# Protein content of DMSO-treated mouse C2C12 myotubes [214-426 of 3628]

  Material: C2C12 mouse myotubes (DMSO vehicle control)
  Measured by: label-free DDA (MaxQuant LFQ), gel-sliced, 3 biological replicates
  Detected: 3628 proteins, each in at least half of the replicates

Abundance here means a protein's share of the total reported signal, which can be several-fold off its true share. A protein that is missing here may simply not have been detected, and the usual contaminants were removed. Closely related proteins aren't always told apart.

214. Pafah1b2 [0.1%]
215. Anxa1 [0.1%]
216. Sec11a [0.1%]
217. Eloc [0.1%]
218. Coq4 [0.1%]
219. Rhoc [0.1%]
220. Anxa4 [0.1%]
221. Hint1 [0.099%]
222. Rab1b/Rab1a [0.099%]
223. Hsp90b1 [0.096%]
224. Birc6 [0.096%]
225. Obsl1 [0.096%]
226. Hspa5 [0.095%]
227. Dcakd [0.095%]
228. Eif1ax/Eif1a [0.095%]
229. Mcu [0.095%]
230. Psma3 [0.094%]
231. Rpl22l1 [0.094%]
232. Gsto1 [0.094%]
233. Ranbp1 [0.094%]
234. Vdac2 [0.094%]
235. Ppih [0.093%]
236. Otub1 [0.093%]
237. Aars2 [0.093%]
238. Calm3/Calm2/Calm1 [0.093%]
239. Psma6 [0.092%]
240. Vdac1 [0.092%]
241. Ckb [0.092%]
242. Ptges3 [0.091%]
243. Ube2d3 [0.091%]
244. Eif4a1 [0.091%]
245. Ppp1r14b [0.091%]
246. Psma2 [0.09%]
247. Ube2m [0.09%]
248. Pea15 [0.089%]
249. Cs [0.088%]
250. Csrp2 [0.088%]
251. Plec [0.088%]
252. Tmco1 [0.087%]
253. Lmod1 [0.087%]
254. Tmed2 [0.086%]
255. Gnb2 [0.086%]
256. Btf3l4 [0.086%]
257. Atp5f1c [0.086%]
258. Rps23 [0.086%]
259. Arpc5 [0.084%]
260. Rps21 [0.084%]
261. Pdia3 [0.084%]
262. Adss2 [0.084%]
263. Psmb6 [0.084%]
264. Pin1 [0.084%]
265. Mff [0.082%]
266. Psmb5 [0.081%]
267. Dstn [0.081%]
268. Rpl4 [0.081%]
269. Mmgt1 [0.08%]
270. Cuta/Eef2k/Slc67a1 [0.08%]
271. Pgls [0.079%]
272. Chchd2 [0.079%]
273. Slc25a11 [0.079%]
274. Psmb3 [0.078%]
275. Akr1b8 [0.077%]
276. Ythdf3 [0.077%]
277. Hspb7 [0.077%]
278. Fabp5 [0.077%]
279. Arpc2 [0.077%]
280. Fkbp2 [0.077%]
281. Vcl [0.076%]
282. Dclk1 [0.076%]
283. Tpm1 [0.075%]
284. Park7 [0.075%]
285. Cyc1 [0.075%]
286. Rab6a/Rab6b [0.074%]
287. Srsf3 [0.074%]
288. Nutf2 [0.073%]
289. Psmb1 [0.073%]
290. Psen1 [0.072%]
291. Hsd17b10 [0.071%]
292. Tnnc1 [0.071%]
293. Atp5if1 [0.071%]
294. Hnrnpa2b1 [0.07%]
295. Tax1bp3 [0.07%]
296. Anp32b [0.069%]
297. Myh3 [0.069%]
298. Ap2s1 [0.069%]
299. Exosc9 [0.069%]
300. Slirp [0.068%]
301. Cox6a1 [0.068%]
302. Myl6b [0.068%]
303. Eef1d [0.067%]
304. Hspd1 [0.067%]
305. Atp5mf [0.067%]
306. Eno3 [0.066%]
307. Snx12 [0.066%]
308. Lsm8 [0.066%]
309. Mpc1 [0.066%]
310. Txndc12 [0.066%]
311. Cdc42 [0.065%]
312. Rab11b [0.065%]
313. Srsf7 [0.065%]
314. Msn [0.065%]
315. Eef1e1 [0.064%]
316. Lamtor1 [0.064%]
317. Ndufa8 [0.064%]
318. Arpc5l [0.064%]
319. H4c1 [0.064%]
320. Rplp0 [0.064%]
321. Ndufv2 [0.064%]
322. Bin1 [0.064%]
323. Aco1 [0.063%]
324. Rsu1 [0.063%]
325. Scrib [0.062%]
326. Pdlim3 [0.062%]
327. Sfxn3 [0.062%]
328. Got2 [0.062%]
329. Cyb5a [0.062%]
330. Ak3 [0.062%]
331. Srprb [0.062%]
332. Hnrnpa1 [0.061%]
333. H3-5/H3-3a/H3c1 [0.061%]
334. Trappc3 [0.061%]
335. Eef1g [0.061%]
336. Cul4b [0.061%]
337. Lsm3 [0.06%]
338. Psmd14 [0.06%]
339. Ssr1 [0.059%]
340. Ric8a [0.059%]
341. Rad23b [0.058%]
342. Glrx5 [0.058%]
343. Atp6v1g1 [0.058%]
344. Ddt [0.058%]
345. Nelfe/Mapk7 [0.058%]
346. Arhgdib [0.058%]
347. Ckm [0.058%]
348. Trmt112 [0.057%]
349. Capzb [0.057%]
350. Tagln [0.057%]
351. Bltp2 [0.057%]
352. Ndufs5 [0.057%]
353. Mtch2 [0.057%]
354. Mtap [0.056%]
355. Glod4 [0.056%]
356. Synj2bp [0.056%]
357. Eif3k [0.056%]
358. Cyb5r1 [0.056%]
359. RTRAF [0.056%]
360. Sdhb [0.055%]
361. Plscr3 [0.055%]
362. Gatd3 [0.055%]
363. Rab14 [0.055%]
364. Hspe1 [0.055%]
365. Rtn3 [0.055%]
366. Sh3bgrl [0.055%]
367. Cox5b [0.055%]
368. Dctn3 [0.055%]
369. Rpl18a [0.054%]
370. P4hb [0.054%]
371. Srsf1 [0.054%]
372. Rab5c [0.054%]
373. Hint2 [0.054%]
374. Med27 [0.054%]
375. Tmem53 [0.053%]
376. Decr1 [0.053%]
377. Nlrx1 [0.053%]
378. Vps25 [0.053%]
379. Cstb [0.053%]
380. Apool [0.053%]
381. Psmg4 [0.053%]
382. Vcp [0.053%]
383. Aco2 [0.053%]
384. Sri [0.053%]
385. Cops6 [0.052%]
386. Slk [0.052%]
387. Ndufs3 [0.052%]
388. Anp32a [0.052%]
389. Serpinb6 [0.052%]
390. Camk2a [0.052%]
391. Acadl [0.052%]
392. Ubl4a [0.051%]
393. Arl8b [0.051%]
394. Flna [0.051%]
395. Pfdn1 [0.051%]
396. Hsp90aa1 [0.051%]
397. Rab2a [0.05%]
398. Gpi [0.05%]
399. Myl9 [0.05%]
400. Rpl5 [0.05%]
401. Uqcrb [0.05%]
402. Tmem11 [0.05%]
403. Cmpk1 [0.049%]
404. Cct3 [0.049%]
405. Erh [0.049%]
406. Ctsa [0.049%]
407. Erp29 [0.049%]
408. Atp5pd [0.049%]
409. Syngr2 [0.049%]
410. Psma4 [0.049%]
411. Cnn3 [0.049%]
412. Bid [0.048%]
413. Tmed10 [0.048%]
414. Nipsnap2 [0.048%]
415. Fscn1 [0.048%]
416. Hsd17b12 [0.048%]
417. Eif6 [0.047%]
418. Hpcal1 [0.047%]
419. Vapa [0.047%]
420. C1qbp [0.047%]
421. Rtn4 [0.047%]
422. Tmed9 [0.046%]
423. Lmna [0.046%]
424. Ndufa6 [0.046%]
425. Grb2 [0.046%]
426. Serpinb1a [0.046%]